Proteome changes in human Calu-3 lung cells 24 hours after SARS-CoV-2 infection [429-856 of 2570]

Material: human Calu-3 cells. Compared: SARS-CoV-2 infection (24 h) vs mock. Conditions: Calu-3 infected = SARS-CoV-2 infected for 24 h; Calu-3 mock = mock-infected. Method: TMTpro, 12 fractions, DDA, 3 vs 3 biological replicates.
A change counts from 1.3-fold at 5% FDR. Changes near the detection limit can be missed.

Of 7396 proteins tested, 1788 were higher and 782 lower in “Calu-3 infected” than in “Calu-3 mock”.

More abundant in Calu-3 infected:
Gene	Protein	Fold	Consistent replicates
TAGLN2	Transgelin-2	2x	3/3
CSRP1	Cysteine and glycine-rich protein 1	2x	3/3
ACTN1	Alpha-actinin-1	2x	3/3
MTHFD1	C-1-tetrahydrofolate synthase, cytoplasmic	2x	3/3
ANP32E	Acidic leucine-rich nuclear phosphoprotein 32 family member E	2x	3/3
TXNDC17	Thioredoxin domain-containing protein 17	2x	3/3
ADSL	Adenylosuccinate lyase	2x	3/3
SDSL	Serine dehydratase-like	2x	3/3
ADK	Adenosine kinase	2x	3/3
YWHAQ	14-3-3 protein theta	2x	3/3
PSMD10	26S proteasome non-ATPase regulatory subunit 10	2x	3/3
SUB1	Activated RNA polymerase II transcriptional coactivator p15	2x	3/3
IMPDH2	Inosine-5'-monophosphate dehydrogenase 2	2x	3/3
AARSD1	Alanyl-tRNA editing protein Aarsd1	2x	3/3
TTN	Titin	2x	3/3
RNH1	Ribonuclease inhibitor	1.9x	3/3
UBE2L5	Ubiquitin-conjugating enzyme E2 L5	1.9x	3/3
CSK	Tyrosine-protein kinase CSK	1.9x	3/3
MAP2K3	Dual specificity mitogen-activated protein kinase kinase 3	1.9x	3/3
TUBAL3	Tubulin alpha chain-like 3	1.9x	3/3
GSTO1	Glutathione S-transferase omega-1	1.9x	3/3
DCUN1D1	DCN1-like protein 1	1.9x	3/3
PDCD5	Programmed cell death protein 5	1.9x	3/3
PMM2	Phosphomannomutase 2	1.9x	3/3
ATIC	Bifunctional purine biosynthesis protein ATIC	1.9x	3/3
DNM3	Dynamin-3	1.9x	3/3
GMPPB	Mannose-1-phosphate guanylyltransferase catalytic subunit beta	1.9x	3/3
ETF1	Eukaryotic peptide chain release factor subunit 1	1.9x	3/3
DPYSL2	Dihydropyrimidinase-related protein 2	1.9x	3/3
ST13	Hsc70-interacting protein	1.9x	3/3
PPP1R7	Protein phosphatase 1 regulatory subunit 7	1.9x	3/3
KCMF1	E3 ubiquitin-protein ligase KCMF1	1.9x	3/3
GMIP	GEM-interacting protein	1.9x	3/3
WARS1	Tryptophan--tRNA ligase, cytoplasmic	1.9x	3/3
ANP32B	Acidic leucine-rich nuclear phosphoprotein 32 family member B	1.9x	3/3
PRDX2	Peroxiredoxin-2	1.9x	3/3
PLS1	Plastin-1	1.9x	3/3
CCT2	T-complex protein 1 subunit beta	1.9x	3/3
METTL26	Methyltransferase-like 26	1.9x	3/3
TUBB3	Tubulin beta-3 chain	1.9x	3/3
MAPK9	Mitogen-activated protein kinase 9	1.9x	3/3
DHRS11	Dehydrogenase/reductase SDR family member 11	1.9x	3/3
ESD	S-formylglutathione hydrolase	1.9x	3/3
IPO7	Importin-7	1.9x	3/3
NPEPPS	Puromycin-sensitive aminopeptidase	1.9x	3/3
BPNT1	3'(2'),5'-bisphosphate nucleotidase 1	1.9x	3/3
RANBP1	Ran-specific GTPase-activating protein	1.9x	3/3
GSS	Glutathione synthetase	1.9x	3/3
SMS	Spermine synthase	1.9x	3/3
HARS1	Histidine--tRNA ligase, cytoplasmic	1.9x	3/3
PAFAH1B3	Platelet-activating factor acetylhydrolase IB subunit alpha1	1.9x	3/3
GSK3A	Glycogen synthase kinase-3 alpha	1.9x	3/3
MAPK14	Mitogen-activated protein kinase 14	1.9x	3/3
RASSF7	Ras association domain-containing protein 7	1.9x	3/3
USP9Y	Ubiquitin carboxyl-terminal hydrolase 9Y	1.9x	3/3
TRIM47	E3 ubiquitin-protein ligase TRIM47	1.9x	3/3
EFHD2	EF-hand domain-containing protein D2	1.9x	3/3
S100A8	Protein S100-A8	1.9x	3/3
LSM1	U6 snRNA-associated Sm-like protein LSm1	1.9x	3/3
PSMD9	26S proteasome non-ATPase regulatory subunit 9	1.9x	3/3
LRRC47	Leucine-rich repeat-containing protein 47	1.9x	3/3
HSP90AA1	Heat shock protein HSP 90-alpha	1.9x	3/3
TTLL12	Tubulin--tyrosine ligase-like protein 12	1.9x	3/3
UBE2E3	Ubiquitin-conjugating enzyme E2 E3	1.9x	3/3
BZW1	eIF5-mimic protein 2	1.9x	3/3
DCTPP1	dCTP pyrophosphatase 1	1.9x	3/3
MAP2K1	Dual specificity mitogen-activated protein kinase kinase 1	1.9x	3/3
WDR1	WD repeat-containing protein 1	1.9x	3/3
NAP1L1	Nucleosome assembly protein 1-like 1	1.9x	3/3
TXNRD1	Thioredoxin reductase 1, cytoplasmic	1.9x	3/3
PIK3AP1	Phosphoinositide 3-kinase adapter protein 1	1.9x	3/3
VARS1	Valine--tRNA ligase	1.9x	3/3
GMDS	GDP-mannose 4,6 dehydratase	1.9x	3/3
GLOD4	Glyoxalase domain-containing protein 4	1.9x	3/3
ATOX1	Copper transport protein ATOX1	1.9x	3/3
ASL	Argininosuccinate lyase	1.9x	3/3
CD2AP	CD2-associated protein	1.9x	3/3
LANCL1	Glutathione S-transferase LANCL1	1.9x	3/3
FHIP2A	FHF complex subunit HOOK interacting protein 2A	1.9x	3/3
PPP5C	Serine/threonine-protein phosphatase 5	1.9x	3/3
BROX	BRO1 domain-containing protein BROX	1.9x	3/3
CYRIB	CYFIP-related Rac1 interactor B	1.9x	3/3
TSN	Translin	1.9x	3/3
PA2G4	Proliferation-associated protein 2G4	1.9x	3/3
NUBP1	Cytosolic Fe-S cluster assembly factor NUBP1	1.9x	3/3
PAFAH1B2	Platelet-activating factor acetylhydrolase IB subunit alpha2	1.9x	3/3
TWF2	Twinfilin-2	1.9x	3/3
GSK3B	Glycogen synthase kinase-3 beta	1.9x	3/3
FNBP1L	Formin-binding protein 1-like	1.9x	3/3
SAMD9	Sterile alpha motif domain-containing protein 9	1.9x	3/3
PITPNB	Phosphatidylinositol transfer protein beta isoform	1.9x	3/3
GSN	Gelsolin	1.9x	3/3
UGP2	UTP--glucose-1-phosphate uridylyltransferase	1.9x	3/3
EEF1D	Elongation factor 1-delta	1.9x	3/3
DDX19B	ATP-dependent RNA helicase DDX19B	1.9x	3/3
IDH1	Isocitrate dehydrogenase [NADP] cytoplasmic	1.9x	3/3
MAPRE1	Microtubule-associated protein RP/EB family member 1	1.9x	3/3
PYGL	Glycogen phosphorylase, liver form	1.9x	3/3
CCT6A	T-complex protein 1 subunit zeta	1.9x	3/3
TMSB10	Thymosin beta-10	1.9x	3/3
NACA	Nascent polypeptide-associated complex subunit alpha	1.9x	3/3
PSMB9	Proteasome subunit beta type-9	1.9x	3/3
SMAP	Small acidic protein	1.9x	3/3
STRAP	Serine-threonine kinase receptor-associated protein	1.9x	3/3
UFC1	Ubiquitin-fold modifier-conjugating enzyme 1	1.9x	3/3
RNPEP	Aminopeptidase B	1.9x	3/3
FBLIM1	Filamin-binding LIM protein 1	1.9x	3/3
NUCKS1	Nuclear ubiquitous casein and cyclin-dependent kinase substrate 1	1.8x	3/3
PGP	Glycerol-3-phosphate phosphatase	1.8x	3/3
RCC2	Protein RCC2	1.8x	3/3
HMGCS1	Hydroxymethylglutaryl-CoA synthase, cytoplasmic	1.8x	3/3
DIS3L2	DIS3-like exonuclease 2	1.8x	3/3
UBE2M	NEDD8-conjugating enzyme Ubc12	1.8x	3/3
MRI1	Methylthioribose-1-phosphate isomerase	1.8x	3/3
GNPDA1	Glucosamine-6-phosphate deaminase 1	1.8x	3/3
FDPS	Farnesyl pyrophosphate synthase	1.8x	3/3
TTC38	Tetratricopeptide repeat protein 38	1.8x	3/3
CCT3	T-complex protein 1 subunit gamma	1.8x	3/3
RPS6KA1	Ribosomal protein S6 kinase alpha-1	1.8x	3/3
NTAN1	Protein N-terminal asparagine amidohydrolase	1.8x	3/3
ABHD14B	Putative protein-lysine deacylase ABHD14B	1.8x	3/3
PAICS	Bifunctional phosphoribosylaminoimidazole carboxylase/phosphoribosylaminoimidazole succinocarboxamide synthetase	1.8x	3/3
PPP1R2	Protein phosphatase inhibitor 2	1.8x	3/3
MVB12A	Multivesicular body subunit 12A	1.8x	3/3
PCBD1	Pterin-4-alpha-carbinolamine dehydratase	1.8x	3/3
DDAH1	N(G),N(G)-dimethylarginine dimethylaminohydrolase 1	1.8x	3/3
ACP1	Low molecular weight phosphotyrosine protein phosphatase	1.8x	3/3
TARS1	Threonine--tRNA ligase 1, cytoplasmic	1.8x	3/3
PEPD	Xaa-Pro dipeptidase	1.8x	3/3
YWHAE	14-3-3 protein epsilon	1.8x	3/3
PPP1R14B	Protein phosphatase 1 regulatory subunit 14B	1.8x	3/3
IMPACT	Protein IMPACT	1.8x	3/3
GSTM4	Glutathione S-transferase Mu 4	1.8x	3/3
PGAM1	Phosphoglycerate mutase 1	1.8x	3/3
GPHN	Gephyrin	1.8x	3/3
DYNC1H1	Cytoplasmic dynein 1 heavy chain 1	1.8x	3/3
NUDCD2	NudC domain-containing protein 2	1.8x	3/3
PREP	Prolyl endopeptidase	1.8x	3/3
PARD6B	Partitioning defective 6 homolog beta	1.8x	3/3
VASP	Vasodilator-stimulated phosphoprotein	1.8x	3/3
PAFAH1B1	Platelet-activating factor acetylhydrolase IB subunit beta	1.8x	3/3
IFIH1	Interferon-induced helicase C domain-containing protein 1	1.8x	3/3
TCP1	T-complex protein 1 subunit alpha	1.8x	3/3
MYH14	Myosin-14	1.8x	3/3
PGLS	6-phosphogluconolactonase	1.8x	3/3
NCK2	Cytoplasmic protein NCK2	1.8x	3/3
CIR1	Corepressor interacting with RBPJ 1	1.8x	3/3
VBP1	Prefoldin subunit 3	1.8x	3/3
DBNL	Drebrin-like protein	1.8x	3/3
DPP3	Dipeptidyl peptidase 3	1.8x	3/3
LPP	Lipoma-preferred partner	1.8x	3/3
CSE1L	Exportin-2	1.8x	3/3
MVK	Mevalonate kinase	1.8x	3/3
ARFGEF1	Brefeldin A-inhibited guanine nucleotide-exchange protein 1	1.8x	3/3
OXSR1	Serine/threonine-protein kinase OSR1	1.8x	3/3
HMGB2	High mobility group protein B2	1.8x	3/3
MAPRE3	Microtubule-associated protein RP/EB family member 3	1.8x	3/3
CARMIL1	F-actin-uncapping protein LRRC16A	1.8x	3/3
COPS6	COP9 signalosome complex subunit 6	1.8x	3/3
PBDC1	Protein PBDC1	1.8x	3/3
AHCY	Adenosylhomocysteinase	1.8x	3/3
CASP8	Caspase-8	1.8x	3/3
EEF1AKMT4	EEF1A lysine methyltransferase 4	1.8x	3/3
NMI	N-myc-interactor	1.8x	3/3
WDR44	WD repeat-containing protein 44	1.8x	3/3
NEDD8	Ubiquitin-like protein NEDD8	1.8x	3/3
PSMB10	Proteasome subunit beta type-10	1.8x	3/3
EIF4A2	Eukaryotic initiation factor 4A-II	1.8x	3/3
JPT2	Jupiter microtubule associated homolog 2	1.8x	3/3
TES	Testin	1.8x	3/3
MVD	Diphosphomevalonate decarboxylase	1.8x	3/3
TIPRL	TIP41-like protein	1.8x	3/3
IFI35	Interferon-induced 35 kDa protein	1.8x	3/3
HDGF	Hepatoma-derived growth factor	1.8x	3/3
DPCD	Protein DPCD	1.8x	3/3
UBE2I	SUMO-conjugating enzyme UBC9	1.8x	3/3
PHGDH	D-3-phosphoglycerate dehydrogenase	1.8x	3/3
CLIP1	CAP-Gly domain-containing linker protein 1	1.8x	3/3
NIBAN2	Protein Niban 2	1.8x	3/3
PDXP	Chronophin	1.8x	3/3
GCLC	Glutamate--cysteine ligase catalytic subunit	1.8x	3/3
TMEM102	Transmembrane protein 102	1.8x	3/3
GCN1	Stalled ribosome sensor GCN1	1.8x	3/3
FTO	Alpha-ketoglutarate-dependent dioxygenase FTO	1.8x	3/3
DCPS	m7GpppX diphosphatase	1.8x	3/3
EIF2B3	Translation initiation factor eIF2B subunit gamma	1.8x	3/3
BLVRA	Biliverdin reductase A	1.8x	3/3
FKBP3	Peptidyl-prolyl cis-trans isomerase FKBP3	1.8x	3/3
NQO1	NAD(P)H dehydrogenase [quinone] 1	1.8x	3/3
GCLM	Glutamate--cysteine ligase regulatory subunit	1.8x	3/3
TYMP	Thymidine phosphorylase	1.8x	3/3
ABCF3	ATP-binding cassette sub-family F member 3	1.8x	3/3
PDCD6IP	Programmed cell death 6-interacting protein	1.8x	3/3
CAND1	Cullin-associated NEDD8-dissociated protein 1	1.8x	3/3
HOOK1	Protein Hook homolog 1	1.8x	3/3
EIPR1	EARP and GARP complex-interacting protein 1	1.8x	3/3
FAF1	FAS-associated factor 1	1.8x	3/3
EFL1	Elongation factor-like GTPase 1	1.8x	3/3
ARHGDIB	Rho GDP-dissociation inhibitor 2	1.8x	3/3
PDE6D	Retinal rod rhodopsin-sensitive cGMP 3',5'-cyclic phosphodiesterase subunit delta	1.8x	3/3
MCTS1	Malignant T-cell-amplified sequence 1	1.8x	3/3
CLIP2	CAP-Gly domain-containing linker protein 2	1.8x	3/3
MAPKAPK3	MAP kinase-activated protein kinase 3	1.8x	3/3
UBA1	Ubiquitin-like modifier-activating enzyme 1	1.8x	3/3
ROCK2	Rho-associated protein kinase 2	1.8x	3/3
TUBA8	Tubulin alpha-8 chain	1.8x	3/3
UPP1	Uridine phosphorylase 1	1.8x	3/3
DYNLRB1	Dynein light chain roadblock-type 1	1.8x	3/3
GBE1	1,4-alpha-glucan-branching enzyme	1.8x	3/3
IFT27	Intraflagellar transport protein 27 homolog	1.7x	3/3
PRKAB1	5'-AMP-activated protein kinase subunit beta-1	1.7x	3/3
OTUD6B	Deubiquitinase OTUD6B	1.7x	3/3
BZW2	eIF5-mimic protein 1	1.7x	3/3
XPO5	Exportin-5	1.7x	3/3

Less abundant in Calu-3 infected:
Gene	Name	Fold	Consistent replicates
MORF4L1	Mortality factor 4-like protein 1	1.6x	3/3
RPL7L1	Ribosomal protein uL30-like	1.6x	3/3
PLOD2	Procollagen-lysine,2-oxoglutarate 5-dioxygenase 2	1.6x	3/3
ADAM9	Disintegrin and metalloproteinase domain-containing protein 9	1.6x	3/3
ECT2	Protein ECT2	1.6x	3/3
LEPROT	Leptin receptor gene-related protein	1.6x	3/3
LAMB1	Laminin subunit beta-1	1.6x	3/3
ZNF30	Zinc finger protein 30	1.6x	3/3
CCDC61	Centrosomal protein CCDC61	1.6x	3/3
SERINC3	Serine incorporator 3	1.6x	3/3
MECOM	Histone-lysine N-methyltransferase MECOM	1.6x	3/3
FOSL1	Fos-related antigen 1	1.6x	3/3
NTN4	Netrin-4	1.6x	3/3
HERPUD2	Homocysteine-responsive endoplasmic reticulum-resident ubiquitin-like domain member 2 protein	1.6x	3/3
FKBP8	Peptidyl-prolyl cis-trans isomerase FKBP8	1.6x	3/3
CD59	CD59 glycoprotein	1.6x	3/3
IL17RA	Interleukin-17 receptor A	1.6x	3/3
FGFR3	Fibroblast growth factor receptor 3	1.6x	3/3
TIMM23	Mitochondrial import inner membrane translocase subunit Tim23	1.6x	3/3
TMEM104	Transmembrane protein 104	1.6x	3/3
BBX	HMG box transcription factor BBX	1.6x	3/3
GNPTG	N-acetylglucosamine-1-phosphotransferase subunit gamma	1.6x	3/3
LGMN	Legumain	1.6x	3/3
AGT	Angiotensinogen	1.6x	3/3
CCN1	CCN family member 1	1.6x	3/3
MMP15	Matrix metalloproteinase-15	1.6x	3/3
GPC1	Glypican-1	1.6x	3/3
CCPG1	Cell cycle progression protein 1	1.6x	3/3
TIMM17B	Mitochondrial import inner membrane translocase subunit Tim17-B	1.6x	3/3
COL18A1	Collagen alpha-1(XVIII) chain	1.6x	3/3
LDLR	Low-density lipoprotein receptor	1.6x	3/3
TMEM106B	Transmembrane protein 106B	1.6x	3/3
NCBP2AS2	Protein NCBP2AS2	1.6x	3/3
CCDC137	Coiled-coil domain-containing protein 137	1.6x	3/3
CTSH	Pro-cathepsin H	1.6x	3/3
SP140L	Nuclear body protein SP140-like protein	1.6x	3/3
SIL1	Nucleotide exchange factor SIL1	1.6x	3/3
SLC38A2	Sodium-coupled neutral amino acid symporter 2	1.6x	3/3
SEC62	Translocation protein SEC62	1.6x	3/3
NSA2	Ribosome biogenesis protein NSA2 homolog	1.6x	3/3
SLC7A11	Cystine/glutamate transporter	1.6x	3/3
HSD17B7	3-keto-steroid reductase/17-beta-hydroxysteroid dehydrogenase 7	1.6x	3/3
AMFR	E3 ubiquitin-protein ligase AMFR	1.6x	3/3
SYNM	Synemin	1.6x	3/3
CLCC1	Chloride channel CLIC-like protein 1	1.6x	3/3
BARD1	BRCA1-associated RING domain protein 1	1.6x	3/3
SC5D	Lathosterol oxidase	1.6x	3/3
BCORL1	BCL-6 corepressor-like protein 1	1.6x	3/3
PIMREG	Protein PIMREG	1.5x	3/3
SPPL2A	Signal peptide peptidase-like 2A	1.5x	3/3
H1-2	Histone H1.2	1.5x	3/3
ZNHIT6	Box C/D snoRNA protein 1	1.5x	3/3
NDUFB9	NADH dehydrogenase [ubiquinone] 1 beta subcomplex subunit 9	1.5x	3/3
MARCHF7	E3 ubiquitin-protein ligase MARCHF7	1.5x	3/3
FAM162A	Protein FAM162A	1.5x	3/3
FNDC3B	Fibronectin type III domain-containing protein 3B	1.5x	3/3
ARG2	Arginase-2, mitochondrial	1.5x	3/3
STXBP4	Syntaxin-binding protein 4	1.5x	3/3
CERS5	Ceramide synthase 5	1.5x	3/3
USP33	Ubiquitin carboxyl-terminal hydrolase 33	1.5x	3/3
ADCY7	Adenylate cyclase type 7	1.5x	3/3
SUCO	SUN domain-containing ossification factor	1.5x	3/3
IGF2R	Cation-independent mannose-6-phosphate receptor	1.5x	3/3
CPD	Carboxypeptidase D	1.5x	3/3
ZNF217	Zinc finger protein 217	1.5x	3/3
P3H4	Endoplasmic reticulum protein SC65	1.5x	3/3
ITGA6	Integrin alpha-6	1.5x	3/3
ENTPD4	Ectonucleoside triphosphate diphosphohydrolase 4	1.5x	3/3
NMNAT1	Nicotinamide/nicotinic acid mononucleotide adenylyltransferase 1	1.5x	3/3
H1-4	Histone H1.4	1.5x	3/3
SUV39H1	Histone-lysine N-methyltransferase SUV39H1	1.5x	3/3
TFRC	Transferrin receptor protein 1	1.5x	3/3
SYF2	Pre-mRNA-splicing factor SYF2	1.5x	3/3
ANKRD12	Ankyrin repeat domain-containing protein 12	1.5x	3/3
TM7SF3	Transmembrane 7 superfamily member 3	1.5x	3/3
ADAM10	Disintegrin and metalloproteinase domain-containing protein 10	1.5x	3/3
HDAC1	Histone deacetylase 1	1.5x	3/3
CST3	Cystatin-C	1.5x	3/3
JAK1	Tyrosine-protein kinase JAK1	1.5x	3/3
B2M	Beta-2-microglobulin	1.5x	3/3
UBL5	Ubiquitin-like protein 5	1.5x	3/3
ATAD2	ATPase family AAA domain-containing protein 2	1.5x	3/3
CEBPB	CCAAT/enhancer-binding protein beta	1.5x	3/3
ZNF516	Zinc finger protein 516	1.5x	3/3
ANKRD11	Ankyrin repeat domain-containing protein 11	1.5x	3/3
PGAP3	GPI-specific phospholipase A2-like PGAP3	1.5x	3/3
AHNAK2	Protein AHNAK2	1.5x	3/3
FCGRT	IgG receptor FcRn large subunit p51	1.5x	3/3
NCOA4	Nuclear receptor coactivator 4	1.5x	3/3
CDCA7	Cell division cycle-associated protein 7	1.5x	3/3
EMC10	ER membrane protein complex subunit 10	1.5x	3/3
P4HA1	Prolyl 4-hydroxylase subunit alpha-1	1.5x	3/3
HSPG2	Basement membrane-specific heparan sulfate proteoglycan core protein	1.5x	3/3
SDF4	45 kDa calcium-binding protein	1.5x	3/3
TMEM238	Transmembrane protein 238	1.5x	3/3
TMEM192	Transmembrane protein 192	1.5x	3/3
MLF2	Myeloid leukemia factor 2	1.5x	3/3
SDC1	Syndecan-1	1.5x	3/3
SEL1L	Protein sel-1 homolog 1	1.5x	3/3
C6orf89	Bombesin receptor-activated protein C6orf89	1.5x	3/3
ZNF768	Zinc finger protein 768	1.5x	3/3
BICDL2	BICD family-like cargo adapter 2	1.5x	3/3
CYP27A1	Sterol 26-hydroxylase, mitochondrial	1.5x	3/3
PLBD2	Putative phospholipase B-like 2	1.5x	3/3
NSD3	Histone-lysine N-methyltransferase NSD3	1.5x	3/3
GON4L	GON-4-like protein	1.5x	3/3
ZNF385A	Zinc finger protein 385A	1.5x	3/3
MICOS13	MICOS complex subunit MIC13	1.5x	3/3
SLC29A2	Equilibrative nucleoside transporter 2	1.5x	3/3
MICU1	Calcium uptake protein 1, mitochondrial	1.5x	3/3
SLC39A7	Zinc transporter SLC39A7	1.5x	3/3
HMGCR	3-hydroxy-3-methylglutaryl-coenzyme A reductase	1.5x	3/3
CLSPN	Claspin	1.5x	3/3
DKK1	Dickkopf-related protein 1	1.5x	3/3
HMGN4	High mobility group nucleosome-binding domain-containing protein 4	1.5x	3/3
SLC25A36	Solute carrier family 25 member 36	1.5x	3/3
BUD31	Protein BUD31 homolog	1.5x	3/3
MIS18BP1	Mis18-binding protein 1	1.5x	3/3
RRP36	Ribosomal RNA processing protein 36 homolog	1.5x	3/3
BCAP31	B-cell receptor-associated protein 31	1.5x	3/3
FNIP1	Folliculin-interacting protein 1	1.5x	3/3
TACSTD2	Tumor-associated calcium signal transducer 2	1.5x	3/3
ADAM8	Disintegrin and metalloproteinase domain-containing protein 8	1.5x	3/3
PCDH1	Protocadherin-1	1.5x	3/3
DOT1L	Histone-lysine N-methyltransferase, H3 lysine-79 specific	1.5x	3/3
SRPRB	Signal recognition particle receptor subunit beta	1.5x	3/3
FDFT1	Squalene synthase	1.5x	3/3
NOTCH3	Neurogenic locus notch homolog protein 3	1.5x	3/3
B4GALT3	Beta-1,4-galactosyltransferase 3	1.5x	3/3
TMEM41B	Transmembrane protein 41B	1.5x	3/3
CTSS	Cathepsin S	1.5x	3/3
ZNF552	Zinc finger protein 552	1.5x	3/3
ZNF292	Zinc finger protein 292	1.5x	3/3
BPNT2	Golgi-resident adenosine 3',5'-bisphosphate 3'-phosphatase	1.5x	3/3
RNF168	E3 ubiquitin-protein ligase RNF168	1.5x	3/3
MRPL3	Large ribosomal subunit protein uL3m	1.5x	3/3
HAX1	HCLS1-associated protein X-1	1.5x	3/3
PIGR	Polymeric immunoglobulin receptor	1.5x	3/3
NCSTN	Nicastrin	1.5x	3/3
IRF2BP2	Interferon regulatory factor 2-binding protein 2	1.5x	3/3
DPY19L4	Probable C-mannosyltransferase DPY19L4	1.5x	3/3
GPC4	Glypican-4	1.5x	3/3
ITGB4	Integrin beta-4	1.5x	3/3
SOX6	Transcription factor SOX-6	1.5x	3/3
BSG	Basigin	1.5x	3/3
RNPS1	RNA-binding protein with serine-rich domain 1	1.4x	3/3
RPF1	Ribosome production factor 1	1.4x	3/3
NETO2	Neuropilin and tolloid-like protein 2	1.4x	3/3
TMEM9B	Transmembrane protein 9B	1.4x	3/3
F2RL1	Proteinase-activated receptor 2	1.4x	3/3
BAZ2A	Bromodomain adjacent to zinc finger domain protein 2A	1.4x	3/3
FKBP14	Peptidyl-prolyl cis-trans isomerase FKBP14	1.4x	3/3
RCOR2	REST corepressor 2	1.4x	3/3
LRRC59	Leucine-rich repeat-containing protein 59	1.4x	3/3
ATRN	Attractin	1.4x	3/3
CHST12	Carbohydrate sulfotransferase 12	1.4x	3/3
HMGXB4	HMG domain-containing protein 4	1.4x	3/3
FBXO11	F-box only protein 11	1.4x	3/3
HS6ST2	Heparan-sulfate 6-O-sulfotransferase 2	1.4x	3/3
RETSAT	All-trans-retinol 13,14-reductase	1.4x	3/3
COX7B	Cytochrome c oxidase subunit 7B, mitochondrial	1.4x	3/3
LYRM2	LYR motif-containing protein 2	1.4x	3/3
MICB	MHC class I polypeptide-related sequence B	1.4x	3/3
MGAM2	Probable maltase-glucoamylase 2	1.4x	3/3
SPTLC1	Serine palmitoyltransferase 1	1.4x	3/3
HLA-H	Putative HLA class I histocompatibility antigen, alpha chain H	1.4x	3/3
ST14	Suppressor of tumorigenicity 14 protein	1.4x	3/3
HSP90B2P	Putative endoplasmin-like protein	1.4x	3/3
IKBIP	Inhibitor of nuclear factor kappa-B kinase-interacting protein	1.4x	3/3
ITGB1	Integrin beta-1	1.4x	3/3
GALNT2	Polypeptide N-acetylgalactosaminyltransferase 2	1.4x	3/3
FRAS1	Extracellular matrix organizing protein FRAS1	1.4x	3/3
COX4I1	Cytochrome c oxidase subunit 4 isoform 1, mitochondrial	1.4x	3/3
SEMA4G	Semaphorin-4G	1.4x	3/3
SSR4	Translocon-associated protein subunit delta	1.4x	3/3
SCAMP4	Secretory carrier-associated membrane protein 4	1.4x	3/3
UHRF1	E3 ubiquitin-protein ligase UHRF1	1.4x	3/3
DNASE1L1	Deoxyribonuclease-1-like 1	1.4x	3/3
TOR4A	Torsin-4A	1.4x	3/3
MRPS12	Small ribosomal subunit protein uS12m	1.4x	3/3
PBXIP1	Pre-B-cell leukemia transcription factor-interacting protein 1	1.4x	3/3
CHAF1A	Chromatin assembly factor 1 subunit A	1.4x	3/3
FAM83H	Protein FAM83H	1.4x	3/3
COA3	Cytochrome c oxidase assembly factor 3 homolog, mitochondrial	1.4x	3/3
EPDR1	Mammalian ependymin-related protein 1	1.4x	3/3
MCFD2	Multiple coagulation factor deficiency protein 2	1.4x	3/3
MED19	Mediator of RNA polymerase II transcription subunit 19	1.4x	3/3
MTHFD2	Bifunctional methylenetetrahydrofolate dehydrogenase/cyclohydrolase, mitochondrial	1.4x	3/3
TMEM14C	Transmembrane protein 14C	1.4x	3/3
ESRRA	Steroid hormone receptor ERR1	1.4x	3/3
UBE2J1	Ubiquitin-conjugating enzyme E2 J1	1.4x	3/3
IK	Protein Red	1.4x	3/3
COA7	Cytochrome c oxidase assembly factor 7	1.4x	3/3
RABAC1	Prenylated Rab acceptor protein 1	1.4x	3/3
SREBF2	Sterol regulatory element-binding protein 2	1.4x	3/3
EDEM3	ER degradation-enhancing alpha-mannosidase-like protein 3	1.4x	3/3
YME1L1	ATP-dependent zinc metalloprotease YME1L1	1.4x	3/3
TIMM13	Mitochondrial import inner membrane translocase subunit Tim13	1.4x	3/3
TASOR2	Protein TASOR 2	1.4x	3/3
RRN3	RNA polymerase I-specific transcription initiation factor RRN3	1.4x	3/3
SON	Protein SON	1.4x	3/3
ATF2	Cyclic AMP-dependent transcription factor ATF-2	1.4x	3/3
COA6	Cytochrome c oxidase assembly factor 6 homolog	1.4x	3/3
TAX1BP1	Tax1-binding protein 1	1.4x	3/3
LAMA5	Laminin subunit alpha-5	1.4x	3/3
HPS5	BLOC-2 complex member HPS5	1.4x	3/3
COX5A	Cytochrome c oxidase subunit 5A, mitochondrial	1.4x	3/3
NOMO1	BOS complex subunit NOMO1	1.4x	3/3
CAV1	Caveolin-1	1.4x	3/3
NPC1	NPC intracellular cholesterol transporter 1	1.4x	3/3
WLS	Protein wntless homolog	1.4x	3/3
MGRN1	E3 ubiquitin-protein ligase MGRN1	1.4x	3/3
NOLC1	Nucleolar and coiled-body phosphoprotein 1	1.4x	3/3
VAMP8	Vesicle-associated membrane protein 8	1.4x	3/3